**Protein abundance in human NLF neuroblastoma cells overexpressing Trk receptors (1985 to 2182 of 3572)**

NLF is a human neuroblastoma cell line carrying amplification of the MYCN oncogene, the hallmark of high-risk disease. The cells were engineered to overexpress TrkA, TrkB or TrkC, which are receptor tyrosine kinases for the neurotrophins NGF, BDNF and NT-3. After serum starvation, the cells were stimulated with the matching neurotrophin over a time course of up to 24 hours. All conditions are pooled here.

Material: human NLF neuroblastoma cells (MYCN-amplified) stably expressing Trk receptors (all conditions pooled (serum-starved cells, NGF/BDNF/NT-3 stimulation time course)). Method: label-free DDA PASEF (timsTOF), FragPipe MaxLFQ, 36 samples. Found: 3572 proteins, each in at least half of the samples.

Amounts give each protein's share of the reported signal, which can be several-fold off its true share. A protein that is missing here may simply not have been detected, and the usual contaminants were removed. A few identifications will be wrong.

| rank | gene | name | amount (%) | detected in |
| --- | --- | --- | --- | --- |
| 1985 | AIMP2 | Aminoacyl tRNA synthase complex-interacting multifunctional protein 2 | 0.012 | 36/36 |
| 1986 | FASTKD2 | FAST kinase domain-containing protein 2, mitochondrial | 0.012 | 36/36 |
| 1987 | NT5C2 | Cytosolic purine 5'-nucleotidase | 0.012 | 36/36 |
| 1988 | MED15 | Mediator of RNA polymerase II transcription subunit 15 | 0.012 | 35/36 |
| 1989 | MED28 | Mediator of RNA polymerase II transcription subunit 28 | 0.012 | 36/36 |
| 1990 | DARS2 | Aspartate--tRNA ligase, mitochondrial | 0.012 | 36/36 |
| 1991 | ASPSCR1 | Tether containing UBX domain for GLUT4 | 0.012 | 36/36 |
| 1992 | CLTCL1 | Clathrin heavy chain 2 | 0.011 | 31/36 |
| 1993 | ZZEF1 | Zinc finger ZZ-type and EF-hand domain-containing protein 1 | 0.011 | 28/36 |
| 1994 | SPTLC1 | Serine palmitoyltransferase 1 | 0.011 | 35/36 |
| 1995 | EDC3 | Enhancer of mRNA-decapping protein 3 | 0.011 | 36/36 |
| 1996 | MTOR | Serine/threonine-protein kinase mTOR | 0.011 | 36/36 |
| 1997 | POLR1A | DNA-directed RNA polymerase I subunit RPA1 | 0.011 | 36/36 |
| 1998 | CNTN1 | Contactin-1 | 0.011 | 36/36 |
| 1999 | OSBPL9 | Oxysterol-binding protein-related protein 9 | 0.011 | 36/36 |
| 2000 | ELMOD2 | ELMO domain-containing protein 2 | 0.011 | 36/36 |
| 2001 | TGIF2LX | Homeobox protein TGIF2LX | 0.011 | 36/36 |
| 2002 | VAV2 | Guanine nucleotide exchange factor VAV2 | 0.011 | 34/36 |
| 2003 | WDR70 | WD repeat-containing protein 70 | 0.011 | 36/36 |
| 2004 | LIMCH1 | LIM and calponin homology domains-containing protein 1 | 0.011 | 36/36 |
| 2005 | RPF1 | Ribosome production factor 1 | 0.011 | 36/36 |
| 2006 | TRMT13 | tRNA:m(4)X modification enzyme TRM13 homolog | 0.011 | 33/36 |
| 2007 | PIP4K2B | Phosphatidylinositol 5-phosphate 4-kinase type-2 beta | 0.011 | 35/36 |
| 2008 | GABPA | GA-binding protein alpha chain | 0.011 | 36/36 |
| 2009 | HEBP1 | Heme-binding protein 1 | 0.011 | 36/36 |
| 2010 | GNAI2 | Guanine nucleotide-binding protein G(i) subunit alpha-2 | 0.011 | 36/36 |
| 2011 | FAM91A1 | Protein FAM91A1 | 0.011 | 34/36 |
| 2012 | COPS4 | COP9 signalosome complex subunit 4 | 0.011 | 36/36 |
| 2013 | THOC5 | THO complex subunit 5 | 0.011 | 36/36 |
| 2014 | TRAPPC3 | Trafficking protein particle complex subunit 3 | 0.011 | 36/36 |
| 2015 | TXLNG | Gamma-taxilin | 0.011 | 36/36 |
| 2016 | DIP2B | Disco-interacting protein 2 homolog B | 0.011 | 36/36 |
| 2017 | CSTF2T | Cleavage stimulation factor subunit 2 tau variant | 0.011 | 29/36 |
| 2018 | NUP85 | Nuclear pore complex protein Nup85 | 0.011 | 36/36 |
| 2019 | CENPF | Centromere protein F | 0.011 | 36/36 |
| 2020 | EHD1 | EH domain-containing protein 1 | 0.011 | 36/36 |
| 2021 | MAB21L1 | Putative nucleotidyltransferase MAB21L1 | 0.011 | 36/36 |
| 2022 | RTF2 | Replication termination factor 2 | 0.011 | 36/36 |
| 2023 | AP2A2 | AP-2 complex subunit alpha-2 | 0.011 | 36/36 |
| 2024 | GID8 | Glucose-induced degradation protein 8 homolog | 0.011 | 35/36 |
| 2025 | GAPVD1 | GTPase-activating protein and VPS9 domain-containing protein 1 | 0.011 | 36/36 |
| 2026 | USP3 | Ubiquitin carboxyl-terminal hydrolase 3 | 0.011 | 32/36 |
| 2027 | TACC3 | Transforming acidic coiled-coil-containing protein 3 | 0.011 | 35/36 |
| 2028 | TFIP11 | Tuftelin-interacting protein 11 | 0.011 | 36/36 |
| 2029 | PUS7 | Pseudouridylate synthase 7 homolog | 0.011 | 36/36 |
| 2030 | ADPGK | ADP-dependent glucokinase | 0.011 | 36/36 |
| 2031 | SFSWAP | Splicing factor, suppressor of white-apricot homolog | 0.011 | 36/36 |
| 2032 | MRPS27 | Small ribosomal subunit protein mS27 | 0.011 | 36/36 |
| 2033 | ANK3 | Ankyrin-3 | 0.011 | 36/36 |
| 2034 | PPP1R9B | Neurabin-2 | 0.011 | 36/36 |
| 2035 | PPT1 | Palmitoyl-protein thioesterase 1 | 0.011 | 36/36 |
| 2036 | COQ9 | Ubiquinone biosynthesis protein COQ9, mitochondrial | 0.011 | 35/36 |
| 2037 | KHDC4 | KH homology domain-containing protein 4 | 0.011 | 36/36 |
| 2038 | VPS4A | Vacuolar protein sorting-associated protein 4A | 0.011 | 36/36 |
| 2039 | MRPL43 | Large ribosomal subunit protein mL43 | 0.011 | 35/36 |
| 2040 | ATP5F1D | ATP synthase F(1) complex subunit delta, mitochondrial | 0.011 | 36/36 |
| 2041 | MTERF3 | Transcription termination factor 3, mitochondrial | 0.011 | 22/36 |
| 2042 | AP2M1 | AP-2 complex subunit mu | 0.011 | 35/36 |
| 2043 | SAP30BP | SAP30-binding protein | 0.011 | 36/36 |
| 2044 | ORC2 | Origin recognition complex subunit 2 | 0.011 | 36/36 |
| 2045 | DPY30 | Protein dpy-30 homolog | 0.011 | 34/36 |
| 2046 | ZNF622 | Cytoplasmic 60S subunit biogenesis factor ZNF622 | 0.011 | 36/36 |
| 2047 | TRMT6 | tRNA (adenine(58)-N(1))-methyltransferase non-catalytic subunit TRM6 | 0.011 | 36/36 |
| 2048 | CAMSAP1 | Calmodulin-regulated spectrin-associated protein 1 | 0.011 | 36/36 |
| 2049 | UBAP2 | Ubiquitin-associated protein 2 | 0.011 | 36/36 |
| 2050 | RCL1 | RNA 3'-terminal phosphate cyclase-like protein | 0.011 | 36/36 |
| 2051 | EXOSC1 | Exosome complex component CSL4 | 0.011 | 36/36 |
| 2052 | RABGAP1L | Rab GTPase-activating protein 1-like, isoform 10 | 0.011 | 27/36 |
| 2053 | SUCLG1 | Succinate--CoA ligase [ADP/GDP-forming] subunit alpha, mitochondrial | 0.011 | 33/36 |
| 2054 | TSNAX | Translin-associated protein X | 0.011 | 36/36 |
| 2055 | MPP1 | 55 kDa erythrocyte membrane protein | 0.011 | 27/36 |
| 2056 | EXOC1 | Exocyst complex component 1 | 0.011 | 36/36 |
| 2057 | PPP6R3 | Serine/threonine-protein phosphatase 6 regulatory subunit 3 | 0.011 | 36/36 |
| 2058 | ILVBL | 2-hydroxyacyl-CoA lyase 2 | 0.011 | 36/36 |
| 2059 | OSBP | Oxysterol-binding protein 1 | 0.011 | 36/36 |
| 2060 | HAUS6 | HAUS augmin-like complex subunit 6 | 0.011 | 36/36 |
| 2061 | NDUFB5 | NADH dehydrogenase [ubiquinone] 1 beta subcomplex subunit 5, mitochondrial | 0.011 | 36/36 |
| 2062 | EIF2AK2 | Interferon-induced, double-stranded RNA-activated protein kinase | 0.011 | 36/36 |
| 2063 | KCTD5 | BTB/POZ domain-containing protein KCTD5 | 0.011 | 35/36 |
| 2064 | HEXB | Beta-hexosaminidase subunit beta | 0.011 | 34/36 |
| 2065 | ATXN7L3B | Ataxin-7-like protein 3B | 0.011 | 25/36 |
| 2066 | PUS1 | Pseudouridylate synthase 1 homolog | 0.011 | 36/36 |
| 2067 | METTL2A | tRNA N(3)-cytidine methyltransferase METTL2A | 0.011 | 32/36 |
| 2068 | ALDH2 | Aldehyde dehydrogenase, mitochondrial | 0.011 | 36/36 |
| 2069 | CDC26 | Anaphase-promoting complex subunit CDC26 | 0.011 | 35/36 |
| 2070 | DDX51 | ATP-dependent RNA helicase DDX51 | 0.011 | 36/36 |
| 2071 | CEP41 | Centrosomal protein of 41 kDa | 0.011 | 36/36 |
| 2072 | GTF2E1 | General transcription factor IIE subunit 1 | 0.011 | 36/36 |
| 2073 | SACS | Sacsin | 0.011 | 30/36 |
| 2074 | DHX16 | Pre-mRNA-splicing factor ATP-dependent RNA helicase DHX16 | 0.011 | 36/36 |
| 2075 | BAG3 | BAG family molecular chaperone regulator 3 | 0.011 | 36/36 |
| 2076 | FKBP14 | Peptidyl-prolyl cis-trans isomerase FKBP14 | 0.011 | 36/36 |
| 2077 | KIF20A | Kinesin-like protein KIF20A | 0.011 | 36/36 |
| 2078 | HSPA14 | Heat shock 70 kDa protein 14 | 0.011 | 36/36 |
| 2079 | COIL | Coilin | 0.011 | 34/36 |
| 2080 | ATP1B3 | Sodium/potassium-transporting ATPase subunit beta-3 | 0.011 | 36/36 |
| 2081 | AHCYL1 | S-adenosylhomocysteine hydrolase-like protein 1 | 0.011 | 33/36 |
| 2082 | SRPK1 | SRSF protein kinase 1 | 0.011 | 36/36 |
| 2083 | CHD8 | Chromodomain-helicase-DNA-binding protein 8 | 0.011 | 33/36 |
| 2084 | HAUS7 | HAUS augmin-like complex subunit 7 | 0.011 | 32/36 |
| 2085 | MRPL46 | Large ribosomal subunit protein mL46 | 0.011 | 36/36 |
| 2086 | SZRD1 | SUZ RNA-binding domain-containing | 0.011 | 36/36 |
| 2087 | CAPN6 | Calpain-6 | 0.011 | 36/36 |
| 2088 | NAA25 | N-alpha-acetyltransferase 25, NatB auxiliary subunit | 0.011 | 35/36 |
| 2089 | FAH | Fumarylacetoacetase | 0.011 | 36/36 |
| 2090 | WDR74 | WD repeat-containing protein 74 | 0.011 | 36/36 |
| 2091 | LYPLAL1 | Lysophospholipase-like protein 1 | 0.011 | 34/36 |
| 2092 | RIOX1 | Ribosomal oxygenase 1 | 0.011 | 36/36 |
| 2093 | MRPL47 | Large ribosomal subunit protein uL29m | 0.011 | 36/36 |
| 2094 | UROD | Uroporphyrinogen decarboxylase | 0.011 | 36/36 |
| 2095 | MBNL1 | Muscleblind-like protein 1 | 0.011 | 36/36 |
| 2096 | XPOT | Exportin-T | 0.011 | 36/36 |
| 2097 | ERC1 | ELKS/Rab6-interacting/CAST family member 1 | 0.011 | 36/36 |
| 2098 | RB1CC1 | RB1-inducible coiled-coil protein 1 | 0.011 | 28/36 |
| 2099 | LPCAT1 | Lysophosphatidylcholine acyltransferase 1 | 0.011 | 36/36 |
| 2100 | SNRNP27 | U4/U6.U5 small nuclear ribonucleoprotein 27 kDa protein | 0.011 | 35/36 |
| 2101 | EXOC4 | Exocyst complex component 4 | 0.011 | 36/36 |
| 2102 | VWA8 | von Willebrand factor A domain-containing protein 8 | 0.011 | 26/36 |
| 2103 | EXOSC3 | Exosome complex component RRP40 | 0.011 | 36/36 |
| 2104 | PREPL | Prolyl endopeptidase-like | 0.011 | 36/36 |
| 2105 | RAB3GAP1 | Rab3 GTPase-activating protein catalytic subunit | 0.011 | 36/36 |
| 2106 | UBA5 | Ubiquitin-like modifier-activating enzyme 5 | 0.011 | 36/36 |
| 2107 | CDK5RAP3 | CDK5 regulatory subunit-associated protein 3 | 0.011 | 36/36 |
| 2108 | REPS1 | RalBP1-associated Eps domain-containing protein 1 | 0.011 | 33/36 |
| 2109 | CTBP2 | C-terminal-binding protein 2 | 0.011 | 36/36 |
| 2110 | RPRD2 | Regulation of nuclear pre-mRNA domain-containing protein 2 | 0.011 | 36/36 |
| 2111 | ATP6V0D1 | V-type proton ATPase subunit d 1 | 0.011 | 36/36 |
| 2112 | CORO7 | Coronin-7 | 0.011 | 35/36 |
| 2113 | FLNC | Filamin-C | 0.011 | 32/36 |
| 2114 | FN3K | Fructosamine-3-kinase | 0.011 | 33/36 |
| 2115 | TIMM13 | Mitochondrial import inner membrane translocase subunit Tim13 | 0.011 | 36/36 |
| 2116 | PAK1 | Serine/threonine-protein kinase PAK 1 | 0.011 | 36/36 |
| 2117 | ABCD3 | ATP-binding cassette sub-family D member 3 | 0.011 | 36/36 |
| 2118 | SERPINB6 | Serpin B6 | 0.011 | 32/36 |
| 2119 | RNASEH2A | Ribonuclease H2 subunit A | 0.011 | 30/36 |
| 2120 | ACBD7 | Acyl-CoA-binding domain-containing protein 7 | 0.011 | 27/36 |
| 2121 | CPPED1 | Serine/threonine-protein phosphatase CPPED1 | 0.011 | 36/36 |
| 2122 | UBE2Q1 | Ubiquitin-conjugating enzyme E2 Q1 | 0.011 | 36/36 |
| 2123 | ZMPSTE24 | CAAX prenyl protease 1 homolog | 0.011 | 35/36 |
| 2124 | UBA52 | Ubiquitin-ribosomal protein eL40 fusion protein | 0.011 | 36/36 |
| 2125 | MOV10 | Helicase MOV-10 | 0.011 | 36/36 |
| 2126 | APEH | Acylamino-acid-releasing enzyme | 0.011 | 35/36 |
| 2127 | ISL1 | Insulin gene enhancer protein ISL-1 | 0.011 | 28/36 |
| 2128 | RIC8A | Chaperone Ric-8A | 0.011 | 34/36 |
| 2129 | COASY | Bifunctional coenzyme A synthase | 0.011 | 36/36 |
| 2130 | MTA3 | Metastasis-associated protein MTA3 | 0.011 | 29/36 |
| 2131 | LAMTOR5 | Ragulator complex protein LAMTOR5 | 0.011 | 36/36 |
| 2132 | CRLF3 | Cytokine receptor-like factor 3 | 0.011 | 36/36 |
| 2133 | PTPN11 | Tyrosine-protein phosphatase non-receptor type 11 | 0.011 | 35/36 |
| 2134 | BDH2 | Dehydrogenase/reductase SDR family member 6 | 0.011 | 36/36 |
| 2135 | OTUD6B | Deubiquitinase OTUD6B | 0.011 | 36/36 |
| 2136 | ELAVL2 | ELAV-like protein 2 | 0.011 | 28/36 |
| 2137 | COQ8A | Atypical kinase COQ8A, mitochondrial | 0.011 | 36/36 |
| 2138 | ROCK2 | Rho-associated protein kinase 2 | 0.011 | 36/36 |
| 2139 | TIMMDC1 | Complex I assembly factor TIMMDC1, mitochondrial | 0.011 | 36/36 |
| 2140 | DBR1 | Lariat debranching enzyme | 0.011 | 36/36 |
| 2141 | ESF1 | ESF1 homolog | 0.011 | 36/36 |
| 2142 | ACACA | Acetyl-CoA carboxylase 1 | 0.011 | 36/36 |
| 2143 | PPA2 | Inorganic pyrophosphatase 2, mitochondrial | 0.011 | 36/36 |
| 2144 | RBPMS | RNA-binding protein with multiple splicing | 0.011 | 36/36 |
| 2145 | SRSF12 | Serine/arginine-rich splicing factor 12 | 0.011 | 36/36 |
| 2146 | GLB1 | Beta-galactosidase | 0.011 | 36/36 |
| 2147 | CASP3 | Caspase-3 | 0.011 | 35/36 |
| 2148 | PSAT1 | Phosphoserine aminotransferase | 0.011 | 36/36 |
| 2149 | LSS | Lanosterol synthase | 0.011 | 35/36 |
| 2150 | GRWD1 | Glutamate-rich WD repeat-containing protein 1 | 0.011 | 36/36 |
| 2151 | ZMYND8 | MYND-type zinc finger-containing chromatin reader ZMYND8 | 0.011 | 36/36 |
| 2152 | ARL2BP | ADP-ribosylation factor-like protein 2-binding protein | 0.011 | 36/36 |
| 2153 | EFNA5 | Ephrin-A5 | 0.011 | 26/36 |
| 2154 | PFDN1 | Prefoldin subunit 1 | 0.011 | 36/36 |
| 2155 | MRPL20 | Large ribosomal subunit protein bL20m | 0.011 | 35/36 |
| 2156 | SEPTIN8 | Septin-8 | 0.011 | 36/36 |
| 2157 | MIX23 | Protein MIX23 | 0.011 | 35/36 |
| 2158 | PDCD10 | Programmed cell death protein 10 | 0.011 | 34/36 |
| 2159 | SCAF11 | Protein SCAF11 | 0.011 | 36/36 |
| 2160 | DYNC2H1 | Cytoplasmic dynein 2 heavy chain 1 | 0.011 | 32/36 |
| 2161 | ANK2 | Ankyrin-2 | 0.011 | 24/36 |
| 2162 | NDUFA7 | NADH dehydrogenase [ubiquinone] 1 alpha subcomplex subunit 7 | 0.011 | 36/36 |
| 2163 | HOMER3 | Homer protein homolog 3 | 0.011 | 36/36 |
| 2164 | CDC23 | Cell division cycle protein 23 homolog | 0.011 | 35/36 |
| 2165 | GPKOW | G-patch domain and KOW motifs-containing protein | 0.011 | 36/36 |
| 2166 | HMGN4 | High mobility group nucleosome-binding domain-containing protein 4 | 0.011 | 36/36 |
| 2167 | GIGYF2 | GRB10-interacting GYF protein 2 | 0.011 | 36/36 |
| 2168 | WAC | WW domain-containing adapter protein with coiled-coil | 0.011 | 36/36 |
| 2169 | TOMM22 | Mitochondrial import receptor subunit TOM22 homolog | 0.011 | 31/36 |
| 2170 | KGD4 | Alpha-ketoglutarate dehydrogenase component 4 | 0.011 | 29/36 |
| 2171 | MRPL58 | Large ribosomal subunit protein mL62 | 0.011 | 36/36 |
| 2172 | NT5DC1 | 5'-nucleotidase domain-containing protein 1 | 0.011 | 36/36 |
| 2173 | OGFOD1 | Prolyl 3-hydroxylase OGFOD1 | 0.011 | 36/36 |
| 2174 | BCKDHB | 2-oxoisovalerate dehydrogenase subunit beta, mitochondrial | 0.011 | 36/36 |
| 2175 | EXOSC4 | Exosome complex component RRP41 | 0.011 | 35/36 |
| 2176 | CDK11A | Cyclin-dependent kinase 11A | 0.011 | 36/36 |
| 2177 | ATXN2 | Ataxin-2 | 0.011 | 36/36 |
| 2178 | MAVS | Mitochondrial antiviral-signaling protein | 0.011 | 30/36 |
| 2179 | APOO | MICOS complex subunit MIC26 | 0.011 | 36/36 |
| 2180 | SERF2 | Small EDRK-rich factor 2 | 0.011 | 31/36 |
| 2181 | RPAP1 | RNA polymerase II-associated protein 1 | 0.011 | 36/36 |
| 2182 | SARS2 | Serine--tRNA ligase, mitochondrial | 0.011 | 35/36 |